**CD3ζ interactome in mouse OT-I CD8+ T cells 30 s after high-affinity N4 pMHC tetramer stimulation**

OT-I CD8+ T cells from mice expressing One-Strep-tagged CD3ζ (Cd247) were briefly expanded and then stimulated for 30 seconds with 20 nM tetramers of H-2Kb carrying SIINFEKL (N4), the high-affinity cognate ligand of the OT-I TCR. CD3ζ complexes were purified on Strep-Tactin and compared with untagged OT-I cells treated identically. The comparison therefore identifies CD3ζ-associated proteins at this time point; it does not measure how stimulation changes binding.

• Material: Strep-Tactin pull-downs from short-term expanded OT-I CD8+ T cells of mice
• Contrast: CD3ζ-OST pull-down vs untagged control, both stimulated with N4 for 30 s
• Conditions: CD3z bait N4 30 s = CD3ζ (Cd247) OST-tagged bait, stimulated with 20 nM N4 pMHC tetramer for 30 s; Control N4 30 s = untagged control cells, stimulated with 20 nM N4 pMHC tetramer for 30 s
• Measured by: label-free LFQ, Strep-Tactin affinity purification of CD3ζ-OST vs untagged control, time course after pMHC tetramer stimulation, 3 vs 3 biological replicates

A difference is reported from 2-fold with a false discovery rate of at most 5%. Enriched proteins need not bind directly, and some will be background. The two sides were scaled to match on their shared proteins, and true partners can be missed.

Of 1753 proteins tested, 46 were enriched.

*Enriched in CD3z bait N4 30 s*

| symbol | protein name | factor | same direction in |
| --- | --- | --- | --- |
| Trbv12-1 | T cell receptor beta, variable 12-1 | 2300-fold | 3/3 |
| Cd247 | T-cell surface glycoprotein CD3 zeta chain | 1300-fold | 3/3 |
| Cd3e | T-cell surface glycoprotein CD3 epsilon chain | 850-fold | 3/3 |
| Cd3g | T-cell surface glycoprotein CD3 gamma chain | 780-fold | 3/3 |
| Trbc2 | T-cell receptor beta-2 chain C region | 390-fold | 3/3 |
| Trac | T-cell receptor alpha chain constant | 300-fold | 3/3 |
| Cd3d | T-cell surface glycoprotein CD3 delta chain | 220-fold | 3/3 |
| Trav14n-2 | T cell receptor alpha variable 14D-2 | 180-fold | 3/3 |
| Zap70 | Tyrosine-protein kinase ZAP-70 | 170-fold | 3/3 |
| Cd6 | T-cell differentiation antigen CD6 | 120-fold | 3/3 |
| Copa | Coatomer subunit alpha | 11-fold | 3/3 |
| Usp9x | Ubiquitin carboxyl-terminal hydrolase 9X | 6.3-fold | 3/3 |
| Ankrd44 | Serine/threonine-protein phosphatase 6 regulatory ankyrin repeat subunit B | 6-fold | 3/3 |
| Copb2 | Coatomer subunit beta' | 5.6-fold | 3/3 |
| Ipo7 | Importin-7 | 5.3-fold | 3/3 |
| Ripor2 | Rho family-interacting cell polarization regulator 2 | 5.1-fold | 3/3 |
| Copb1 | Coatomer subunit beta | 5.1-fold | 3/3 |
| Ankrd13a | Ankyrin repeat domain-containing protein 13A | 5.1-fold | 3/3 |
| Arcn1 | Coatomer subunit delta | 4.4-fold | 3/3 |
| Copg1 | Coatomer subunit gamma-1 | 4.3-fold | 3/3 |
| Cd5 | T-cell surface glycoprotein CD5 | 4.3-fold | 3/3 |
| Tmx1 | Thioredoxin-related transmembrane protein 1 | 4.1-fold | 3/3 |
| Rasgrp2 | RAS guanyl-releasing protein 2 | 3.7-fold | 3/3 |
| Tpr | Nucleoprotein TPR | 3.5-fold | 3/3 |
| Nol9 | Polynucleotide 5'-hydroxyl-kinase NOL9 | 3.5-fold | 3/3 |
| Ecpas | Proteasome adapter and scaffold protein ECM29 | 3.3-fold | 3/3 |
| Emd | Emerin | 3.2-fold | 3/3 |
| Dcaf8 | DDB1- and CUL4-associated factor 8 | 3.1-fold | 3/3 |
| Ptrh2 | Peptidyl-tRNA hydrolase 2, mitochondrial | 3.1-fold | 3/3 |
| COX2 | Cytochrome c oxidase subunit 2 | 3-fold | 3/3 |
| Cox6c | Cytochrome c oxidase subunit 6C | 3-fold | 3/3 |
| Stt3a | Dolichyl-diphosphooligosaccharide--protein glycosyltransferase subunit STT3A | 3-fold | 3/3 |
| Ppp6r1 | Serine/threonine-protein phosphatase 6 regulatory subunit 1 | 3-fold | 3/3 |
| Atp5f1d | ATP synthase F(1) complex subunit delta, mitochondrial | 2.9-fold | 3/3 |
| Cblb | E3 ubiquitin-protein ligase CBL-B | 2.7-fold | 3/3 |
| Phb1 | Prohibitin 1 | 2.6-fold | 3/3 |
| Tecr | Very-long-chain enoyl-CoA reductase | 2.6-fold | 3/3 |
| Sfxn1 | Sideroflexin-1 | 2.6-fold | 3/3 |
| Tmed9 | Transmembrane emp24 domain-containing protein 9 | 2.5-fold | 3/3 |
| Tmed10 | Transmembrane emp24 domain-containing protein 10 | 2.5-fold | 3/3 |
| Ubr4 | E3 ubiquitin-protein ligase UBR4 | 2.4-fold | 3/3 |
| Sec61b | Protein transport protein Sec61 subunit beta | 2.4-fold | 3/3 |
| Slc25a5 | ADP/ATP translocase 2 | 2.4-fold | 3/3 |
| Phb2 | Prohibitin-2 | 2.3-fold | 3/3 |
| Tapbp | Tapasin | 2.2-fold | 3/3 |
| Ptprc | Receptor-type tyrosine-protein phosphatase C | 2.1-fold | 3/3 |

Besides the TCR–CD3 subunits, the OT-I β chain variable segment (Trbv12-1, Vβ5) and ZAP-70, the co-receptor CD6 is enriched more than 100-fold and CD5 about 4-fold. Several coatomer (COPI) subunits and the PP6 regulatory subunits Ankrd44 and Ppp6r1 are modestly enriched. The weakly enriched proteins should be treated with more caution than the core receptor complex.